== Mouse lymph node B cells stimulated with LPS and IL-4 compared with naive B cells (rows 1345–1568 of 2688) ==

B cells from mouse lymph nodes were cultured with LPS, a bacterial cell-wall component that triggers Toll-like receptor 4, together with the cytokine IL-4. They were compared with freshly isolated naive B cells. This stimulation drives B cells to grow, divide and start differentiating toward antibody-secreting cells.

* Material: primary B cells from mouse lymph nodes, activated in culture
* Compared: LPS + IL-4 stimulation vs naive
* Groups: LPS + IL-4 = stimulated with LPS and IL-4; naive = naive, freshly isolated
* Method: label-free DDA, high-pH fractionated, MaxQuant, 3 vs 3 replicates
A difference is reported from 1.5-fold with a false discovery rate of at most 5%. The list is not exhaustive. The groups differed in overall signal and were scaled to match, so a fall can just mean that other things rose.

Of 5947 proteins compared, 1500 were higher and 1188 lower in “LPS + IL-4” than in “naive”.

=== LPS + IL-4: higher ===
* Dvl2, Segment polarity protein dishevelled homolog DVL-2: 3.1x, 3/3 agree, q=0.006
* Wdr6, tRNA (34-2'-O)-methyltransferase regulator WDR6: 3.1x, 3/3 agree, q=0.0006
* Auh, Methylglutaconyl-CoA hydratase, mitochondrial: 3.1x, 3/3 agree, q=0.0009
* Ube2a, Ubiquitin-conjugating enzyme E2 A: 3.1x, 3/3 agree, q=0.009
* Higd1a, HIG1 domain family member 1A, mitochondrial: 3.1x, 3/3 agree, q=0.008
* Dtx3l, E3 ubiquitin-protein ligase DTX3L: 3.1x, 3/3 agree, q=9e-05
* Llgl1, Lethal(2) giant larvae protein homolog 1: 3.1x, 3/3 agree, q=0.03
* Klf16, Krueppel-like factor 16: 3.1x, 3/3 agree, q=0.01
* Tent4b, Terminal nucleotidyltransferase 4B: 3.1x, 3/3 agree, q=0.003
* Utp11, Probable U3 small nucleolar RNA-associated protein 11: 3.1x, 3/3 agree, q=0.003
* Mcl1, Induced myeloid leukemia cell differentiation protein Mcl-1 homolog: 3.1x, 3/3 agree, q=0.0007
* Romo1, Reactive oxygen species modulator 1: 3.1x, 3/3 agree, q=0.001
* Psme3, Proteasome activator complex subunit 3: 3x, 3/3 agree, q=5e-05
* Herpud1, Homocysteine-responsive endoplasmic reticulum-resident ubiquitin-like domain member 1 protein: 3x, 3/3 agree, q=0.009
* Wdr12, Ribosome biogenesis protein WDR12: 3x, 3/3 agree, q=4e-05
* Mrpl34, Large ribosomal subunit protein bL34m: 3x, 3/3 agree, q=0.02
* Nsun2, RNA cytosine C(5)-methyltransferase NSUN2: 3x, 3/3 agree, q=1e-05
* Urb1, Nucleolar pre-ribosomal-associated protein 1: 3x, 3/3 agree, q=9e-05
* Zpr1, Zinc finger protein ZPR1: 3x, 3/3 agree, q=6e-05
* Afg3l1, Mitochondrial inner membrane m-AAA protease component AFG3L1: 3x, 3/3 agree, q=0.003
* Orc4, Origin recognition complex subunit 4: 3x, 3/3 agree, q=0.02
* Dph5, Diphthine methyl ester synthase: 3x, 3/3 agree, q=0.003
* Btf3, Transcription factor BTF3: 3x, 3/3 agree, q=2e-05
* Mat2a, S-adenosylmethionine synthase isoform type-2: 3x, 3/3 agree, q=1e-05
* Usp38, Ubiquitin carboxyl-terminal hydrolase 38: 3x, 3/3 agree, q=0.02
* Mrpl28, Large ribosomal subunit protein bL28m: 3x, 3/3 agree, q=0.008
* Npm3, Nucleoplasmin-3: 3x, 3/3 agree, q=0.0003
* Serbp1, SERPINE1 mRNA-binding protein 1: 3x, 3/3 agree, q=1e-05
* Lap3, Cytosol aminopeptidase: 3x, 3/3 agree, q=3e-05
* Pop7, Ribonuclease P protein subunit p20: 3x, 3/3 agree, q=0.02
* Cdc34, Ubiquitin-conjugating enzyme E2 R1: 3x, 3/3 agree, q=0.006
* Rpl26, Large ribosomal subunit protein uL24: 3x, 3/3 agree, q=0.0001
* Rps9, Small ribosomal subunit protein uS4: 3x, 3/3 agree, q=8e-05
* Gigyf2, GRB10-interacting GYF protein 2: 3x, 3/3 agree, q=0.0003
* Haus4, HAUS augmin-like complex subunit 4: 3x, 3/3 agree, q=0.02
* Gabarapl2, Gamma-aminobutyric acid receptor-associated protein-like 2: 3x, 3/3 agree, q=0.0004
* Dhx40, Probable ATP-dependent RNA helicase DHX40: 3x, 3/3 agree, q=0.01
* Eif4g1, Eukaryotic translation initiation factor 4 gamma 1: 3x, 3/3 agree, q=7e-06
* Mrpl45, Large ribosomal subunit protein mL45: 3x, 3/3 agree, q=0.0005
* Ttc39b, Tetratricopeptide repeat protein 39B: 3x, 3/3 agree, q=0.02
* Pc, Pyruvate carboxylase, mitochondrial: 3x, 3/3 agree, q=0.04
* Pdcd2, Programmed cell death protein 2: 3x, 3/3 agree, q=0.004
* Rbm19, Probable RNA-binding protein 19: 3x, 3/3 agree, q=0.0001
* Riox1, Ribosomal oxygenase 1: 3x, 3/3 agree, q=0.005
* Atp1b3, Sodium/potassium-transporting ATPase subunit beta-3: 3x, 3/3 agree, q=0.001
* Otud6b, Deubiquitinase OTUD6B: 2.9x, 3/3 agree, q=0.009
* Ccdc117, Coiled-coil domain-containing protein 117: 2.9x, 3/3 agree, q=0.008
* Ergic1, Endoplasmic reticulum-Golgi intermediate compartment protein 1: 2.9x, 3/3 agree, q=0.001
* Pex3, Peroxisomal biogenesis factor 3: 2.9x, 3/3 agree, q=0.004
* Mrps18b, Small ribosomal subunit protein mS40: 2.9x, 3/3 agree, q=0.005
* Coro2a, Coronin-2A: 2.9x, 3/3 agree, q=0.0001
* Dnase2, Deoxyribonuclease-2-alpha: 2.9x, 3/3 agree, q=0.01
* Rasa2, Ras GTPase-activating protein 2: 2.9x, 3/3 agree, q=0.0004
* Cmss1, Protein CMSS1: 2.9x, 3/3 agree, q=0.02
* Gars1, Glycine--tRNA ligase: 2.9x, 3/3 agree, q=3e-05
* Canx, Calnexin: 2.9x, 3/3 agree, q=0.0001
* Atad2, ATPase family AAA domain-containing protein 2: 2.9x, 3/3 agree, q=0.0006
* Tbcd, Tubulin-specific chaperone D: 2.9x, 3/3 agree, q=0.003
* Nbeal2, Neurobeachin-like protein 2: 2.9x, 3/3 agree, q=0.04
* Rps20, Small ribosomal subunit protein uS10: 2.9x, 3/3 agree, q=1e-05
* Trip4, Activating signal cointegrator 1: 2.9x, 3/3 agree, q=0.003
* Smarcc1, SWI/SNF complex subunit SMARCC1: 2.9x, 3/3 agree, q=4e-05
* Il1rap, Interleukin-1 receptor accessory protein: 2.9x, 3/3 agree, q=0.05
* Rrp1, Ribosomal RNA processing protein 1 homolog A: 2.9x, 3/3 agree, q=0.0001
* Nudc, Nuclear migration protein nudC: 2.9x, 3/3 agree, q=4e-05
* Dnajc10, DnaJ homolog subfamily C member 10: 2.9x, 3/3 agree, q=0.01
* Nle1, Notchless protein homolog 1: 2.9x, 3/3 agree, q=0.0006
* Trmt11, tRNA (guanine(10)-N(2))-methyltransferase TRMT11: 2.9x, 3/3 agree, q=0.01
* Fxr1, RNA-binding protein FXR1: 2.9x, 3/3 agree, q=0.0005
* Pitpnb, Phosphatidylinositol transfer protein beta isoform: 2.9x, 3/3 agree, q=0.0008
* Mrps2, Small ribosomal subunit protein uS2m: 2.9x, 3/3 agree, q=0.02
* Prkar2a, cAMP-dependent protein kinase type II-alpha regulatory subunit: 2.9x, 3/3 agree, q=0.02
* Ccnl2, Cyclin-L2: 2.9x, 3/3 agree, q=0.007
* H2-Ab1, H-2 class II histocompatibility antigen, A beta chain: 2.9x, 3/3 agree, q=2e-05
* Fpgs, Folylpolyglutamate synthase, mitochondrial: 2.9x, 3/3 agree, q=0.009
* Mrps6, Small ribosomal subunit protein bS6m: 2.9x, 3/3 agree, q=0.002
* Sel1l, Protein sel-1 homolog 1: 2.9x, 3/3 agree, q=0.0002
* Tdp1, Tyrosyl-DNA phosphodiesterase 1: 2.9x, 3/3 agree, q=0.01
* Nomo1, BOS complex subunit NOMO1: 2.8x, 3/3 agree, q=0.0002
* Man1a1, Mannosyl-oligosaccharide 1,2-alpha-mannosidase IA: 2.8x, 3/3 agree, q=0.0004
* Gpr183, G-protein coupled receptor 183: 2.8x, 3/3 agree, q=0.007
* Tigar, Fructose-2,6-bisphosphatase TIGAR: 2.8x, 3/3 agree, q=0.02
* Ubl3, Ubiquitin-like protein 3: 2.8x, 3/3 agree, q=0.04
* Kpna3, Importin subunit alpha-4: 2.8x, 3/3 agree, q=0.001
* Papolg, Poly(A) polymerase gamma: 2.8x, 3/3 agree, q=0.02
* Hyou1, Hypoxia up-regulated protein 1: 2.8x, 3/3 agree, q=1e-05
* Cog2, Conserved oligomeric Golgi complex subunit 2: 2.8x, 3/3 agree, q=0.004
* Baiap2, BAR/IMD domain-containing adapter protein 2: 2.8x, 3/3 agree, q=0.03
* Nampt, Nicotinamide phosphoribosyltransferase: 2.8x, 3/3 agree, q=3e-05
* Zw10, Centromere/kinetochore protein zw10 homolog: 2.8x, 3/3 agree, q=0.0006
* Ppan, Suppressor of SWI4 1 homolog: 2.8x, 3/3 agree, q=0.0004
* Ampd2, AMP deaminase 2: 2.8x, 3/3 agree, q=0.001
* Nup62, Nuclear pore glycoprotein p62: 2.8x, 3/3 agree, q=0.0004
* Rwdd1, RWD domain-containing protein 1: 2.8x, 3/3 agree, q=0.01
* Polr3a, DNA-directed RNA polymerase: 2.8x, 3/3 agree, q=0.0008
* Trmt2a, tRNA (uracil-5-)-methyltransferase homolog A: 2.8x, 3/3 agree, q=0.0002
* Slx9, Ribosome biogenesis protein SLX9 homolog: 2.8x, 3/3 agree, q=0.0003
* Eif3g, Eukaryotic translation initiation factor 3 subunit G: 2.8x, 3/3 agree, q=5e-05
* Git1, ARF GTPase-activating protein GIT1: 2.8x, 3/3 agree, q=0.03
* Ide, Insulin-degrading enzyme: 2.8x, 3/3 agree, q=0.0001
* Cuedc2, CUE domain-containing protein 2: 2.8x, 3/3 agree, q=0.04
* Dcun1d5, DCN1-like protein 5: 2.8x, 3/3 agree, q=0.004
* Dnajc2, DnaJ homolog subfamily C member 2: 2.8x, 3/3 agree, q=6e-05
* Dnajc21, DnaJ homolog subfamily C member 21: 2.8x, 3/3 agree, q=0.006
* Pacsin2, Protein kinase C and casein kinase substrate in neurons protein 2: 2.8x, 3/3 agree, q=0.005
* Xpot, Exportin-T: 2.8x, 3/3 agree, q=0.002
* Slfn5, Schlafen family member 5: 2.8x, 3/3 agree, q=0.0004
* Hat1, Histone acetyltransferase type B catalytic subunit: 2.8x, 3/3 agree, q=0.006
* Mrfap1, MORF4 family-associated protein 1: 2.8x, 3/3 agree, q=0.006
* Gbp5, Guanylate-binding protein 5: 2.8x, 3/3 agree, q=0.005
* Mlh1, DNA mismatch repair protein Mlh1: 2.8x, 3/3 agree, q=0.02
* Fam169b, Protein FAM169B: 2.8x, 3/3 agree, q=0.03

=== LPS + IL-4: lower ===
* Thap11, THAP domain-containing protein 11: 2.2x, 3/3 agree, q=0.008
* Khnyn, Protein KHNYN: 2.2x, 3/3 agree, q=0.008
* Fam32a, Protein FAM32A: 2.2x, 3/3 agree, q=0.001
* Myh14, Myosin-14: 2.2x, 3/3 agree, q=0.001
* Blvrb, Flavin reductase (NADPH): 2.2x, 3/3 agree, q=7e-05
* Ercc4, DNA repair endonuclease XPF: 2.2x, 3/3 agree, q=0.006
* Hk1, Hexokinase-1: 2.2x, 3/3 agree, q=0.0002
* Rab4b, Ras-related protein Rab-4B: 2.2x, 3/3 agree, q=0.0001
* Stard3nl, STARD3 N-terminal-like protein: 2.2x, 3/3 agree, q=0.04
* Dock11, Dedicator of cytokinesis protein 11: 2.2x, 3/3 agree, q=8e-05
* Coro1a, Coronin-1A: 2.2x, 3/3 agree, q=6e-05
* Cbr4, 3-oxoacyl-[acyl-carrier-protein] reductase: 2.2x, 3/3 agree, q=0.02
* Bphl, Serine hydrolase BPHL: 2.2x, 3/3 agree, q=0.003
* Crlf2, Cytokine receptor-like factor 2: 2.2x, 3/3 agree, q=0.05
* Pcnt, Pericentrin: 2.2x, 3/3 agree, q=0.0006
* Mau2, MAU2 chromatid cohesion factor homolog: 2.2x, 3/3 agree, q=0.006
* Phf14, PHD finger protein 14: 2.2x, 3/3 agree, q=0.02
* Cotl1, Coactosin-like protein: 2.2x, 3/3 agree, q=8e-05
* Cblb, E3 ubiquitin-protein ligase CBL-B: 2.2x, 3/3 agree, q=0.01
* Csk, Tyrosine-protein kinase CSK: 2.2x, 3/3 agree, q=6e-05
* Eml3, Echinoderm microtubule-associated protein-like 3: 2.2x, 3/3 agree, q=0.004
* Eci1, Enoyl-CoA delta isomerase 1, mitochondrial: 2.2x, 3/3 agree, q=0.0005
* Crip1, Cysteine-rich protein 1: 2.2x, 3/3 agree, q=0.0004
* Tubgcp3, Gamma-tubulin complex component 3: 2.2x, 3/3 agree, q=0.01
* Glrx, Glutaredoxin-1: 2.2x, 3/3 agree, q=0.01
* Arpc4, Actin-related protein 2/3 complex subunit 4: 2.2x, 3/3 agree, q=3e-05
* Mettl14, N(6)-adenosine-methyltransferase non-catalytic subunit METTL14: 2.2x, 3/3 agree, q=0.03
* Nanp, N-acylneuraminate-9-phosphatase: 2.2x, 3/3 agree, q=0.04
* Pdp1, [Pyruvate dehydrogenase [acetyl-transferring]]-phosphatase 1, mitochondrial: 2.2x, 3/3 agree, q=0.02
* Lyn, Tyrosine-protein kinase Lyn: 2.2x, 3/3 agree, q=0.0006
* Ube2i, SUMO-conjugating enzyme UBC9: 2.2x, 3/3 agree, q=0.0001
* Ubqln4, Ubiquilin-4: 2.2x, 3/3 agree, q=0.04
* Macf1, Microtubule-actin cross-linking factor 1, isoforms 1/2/3/4: 2.2x, 3/3 agree, q=4e-05
* Erh, Enhancer of rudimentary homolog: 2.2x, 3/3 agree, q=0.0002
* Selenof, Selenoprotein F: 2.2x, 3/3 agree, q=0.001
* Stk11ip, Serine/threonine-protein kinase 11-interacting protein: 2.2x, 3/3 agree, q=0.02
* Nedd4l, E3 ubiquitin-protein ligase NEDD4-like: 2.2x, 3/3 agree, q=0.04
* Naglu, Alpha-N-acetylglucosaminidase: 2.2x, 3/3 agree, q=0.02
* Rassf2, Ras association domain-containing protein 2: 2.2x, 3/3 agree, q=7e-05
* Capns1, Calpain small subunit 1: 2.2x, 3/3 agree, q=0.0002
* Smc6, Structural maintenance of chromosomes protein 6: 2.2x, 3/3 agree, q=0.0008
* Rida, 2-iminobutanoate/2-iminopropanoate deaminase: 2.1x, 3/3 agree, q=0.004
* Nfyb, Nuclear transcription factor Y subunit beta: 2.1x, 3/3 agree, q=0.04
* Numa1, Nuclear mitotic apparatus protein 1: 2.1x, 3/3 agree, q=3e-05
* Txndc17, Thioredoxin domain-containing protein 17: 2.1x, 3/3 agree, q=0.03
* Tubgcp2, Gamma-tubulin complex component 2: 2.1x, 3/3 agree, q=0.005
* Hvcn1, Voltage-gated hydrogen channel 1: 2.1x, 3/3 agree, q=0.002
* Akap8l, A-kinase anchor protein 8-like: 2.1x, 3/3 agree, q=0.006
* Oxr1, Oxidation resistance protein 1: 2.1x, 3/3 agree, q=0.04
* Vcl, Vinculin: 2.1x, 3/3 agree, q=0.001
* Ywhah, 14-3-3 protein eta: 2.1x, 3/3 agree, q=0.0001
* Gripap1, GRIP1-associated protein 1: 2.1x, 3/3 agree, q=0.0009
* Usp3, Ubiquitin carboxyl-terminal hydrolase 3: 2.1x, 3/3 agree, q=0.002
* Cisd2, CDGSH iron-sulfur domain-containing protein 2: 2.1x, 3/3 agree, q=0.004
* Wdr91, WD repeat-containing protein 91: 2.1x, 3/3 agree, q=0.009
* Rab19, Ras-related protein Rab-19: 2.1x, 3/3 agree, q=0.04
* Q9D937, Uncharacterized protein C11orf98 homolog: 2.1x, 3/3 agree, q=0.0005
* Eif2d, Eukaryotic translation initiation factor 2D: 2.1x, 3/3 agree, q=0.006
* Spr, Sepiapterin reductase: 2.1x, 3/3 agree, q=0.002
* Hnrnpul2, Heterogeneous nuclear ribonucleoprotein U-like protein 2: 2.1x, 3/3 agree, q=3e-05
* Add3, Gamma-adducin: 2.1x, 3/3 agree, q=0.0001
* Qrsl1, Glutamyl-tRNA(Gln) amidotransferase subunit A, mitochondrial: 2.1x, 3/3 agree, q=0.02
* Ppa2, Inorganic pyrophosphatase 2, mitochondrial: 2.1x, 3/3 agree, q=0.0007
* Akr7a2, Aflatoxin B1 aldehyde reductase member 2: 2.1x, 3/3 agree, q=0.001
* Nudt16, U8 snoRNA-decapping enzyme: 2.1x, 3/3 agree, q=0.001
* Dglucy, D-glutamate cyclase, mitochondrial: 2.1x, 3/3 agree, q=0.03
* Cat, Catalase: 2.1x, 3/3 agree, q=0.0004
* Cnpy4, Protein canopy homolog 4: 2.1x, 3/3 agree, q=0.004
* Gstt2, Glutathione S-transferase theta-2: 2.1x, 3/3 agree, q=0.004
* Ctc1, CST complex subunit CTC1: 2.1x, 3/3 agree, q=0.02
* Mbnl1, Muscleblind-like protein 1: 2.1x, 3/3 agree, q=0.0002
* Ptpn7, Tyrosine-protein phosphatase non-receptor type 7: 2.1x, 3/3 agree, q=0.007
* Apmap, Adipocyte plasma membrane-associated protein: 2.1x, 3/3 agree, q=0.0009
* Park7, Parkinson disease protein 7 homolog: 2.1x, 3/3 agree, q=8e-05
* Ca2, Carbonic anhydrase 2: 2.1x, 3/3 agree, q=0.0005
* Pik3r1, Phosphatidylinositol 3-kinase regulatory subunit alpha: 2.1x, 3/3 agree, q=0.002
* Top2b, DNA topoisomerase 2-beta: 2.1x, 3/3 agree, q=3e-05
* Rprd1a, Regulation of nuclear pre-mRNA domain-containing protein 1A: 2.1x, 3/3 agree, q=0.02
* Thyn1, Thymocyte nuclear protein 1: 2.1x, 3/3 agree, q=0.03
* Grhpr, Glyoxylate reductase/hydroxypyruvate reductase: 2.1x, 3/3 agree, q=0.0002
* Glyr1, Cytokine-like nuclear factor N-PAC: 2.1x, 3/3 agree, q=0.0003
* Dynll1, Dynein light chain 1, cytoplasmic: 2.1x, 3/3 agree, q=0.0003
* Cybc1, Cytochrome b-245 chaperone 1: 2.1x, 3/3 agree, q=0.0004
* Csrp1, Cysteine and glycine-rich protein 1: 2.1x, 3/3 agree, q=0.002
* Fam107b, Protein FAM107B: 2.1x, 3/3 agree, q=8e-05
* Cmtm7, CKLF-like MARVEL transmembrane domain-containing protein 7: 2.1x, 3/3 agree, q=0.002
* Pank2, Pantothenate kinase 2, mitochondrial: 2.1x, 3/3 agree, q=0.02
* Fau, Ubiquitin-like FUBI-ribosomal protein eS30 fusion protein: 2.1x, 3/3 agree, q=0.02
* Acss2, Acetyl-coenzyme A synthetase, cytoplasmic: 2.1x, 3/3 agree, q=0.01
* Irak4, Interleukin-1 receptor-associated kinase 4: 2.1x, 3/3 agree, q=0.002
* Ywhab, 14-3-3 protein beta/alpha: 2.1x, 3/3 agree, q=0.0004
* Mdh1, Malate dehydrogenase, cytoplasmic: 2.1x, 3/3 agree, q=0.0004
* Arhgap26, Rho GTPase-activating protein 26: 2.1x, 3/3 agree, q=0.002
* Zmiz1, Zinc finger MIZ domain-containing protein 1: 2.1x, 3/3 agree, q=0.005
* Znf318, Zinc finger protein 318: 2.1x, 3/3 agree, q=0.001
* Snapin, SNARE-associated protein Snapin: 2.1x, 3/3 agree, q=0.006
* Prcp, Lysosomal Pro-X carboxypeptidase: 2.1x, 3/3 agree, q=0.03
* Gnpda1, Glucosamine-6-phosphate deaminase 1: 2.1x, 3/3 agree, q=0.002
* Diablo, Diablo IAP-binding mitochondrial protein: 2.1x, 3/3 agree, q=0.002
* Evl, Ena/VASP-like protein: 2.1x, 3/3 agree, q=0.001
* Gpx4, Phospholipid hydroperoxide glutathione peroxidase GPX4: 2.1x, 3/3 agree, q=0.002
* Psmd5, 26S proteasome non-ATPase regulatory subunit 5: 2.1x, 3/3 agree, q=0.0003
* Akr1a1, Aldo-keto reductase family 1 member A1: 2.1x, 3/3 agree, q=0.0005
* Sub1, Activated RNA polymerase II transcriptional coactivator p15: 2.1x, 3/3 agree, q=0.009
* Tbc1d13, TBC1 domain family member 13: 2.1x, 3/3 agree, q=0.01
* Ankrd44, Serine/threonine-protein phosphatase 6 regulatory ankyrin repeat subunit B: 2.1x, 3/3 agree, q=7e-05
* Map3k3, Mitogen-activated protein kinase kinase kinase 3: 2.1x, 3/3 agree, q=0.03
* Pds5b, Sister chromatid cohesion protein PDS5 homolog B: 2.1x, 3/3 agree, q=7e-05
* Gga2, ADP-ribosylation factor-binding protein GGA2: 2.1x, 3/3 agree, q=0.0003
* Nipsnap2, Protein NipSnap homolog 2: 2.1x, 3/3 agree, q=0.002
* Hexa, Beta-hexosaminidase subunit alpha: 2.1x, 3/3 agree, q=0.007
* Oxsm, 3-oxoacyl-[acyl-carrier-protein] synthase, mitochondrial: 2.1x, 3/3 agree, q=0.005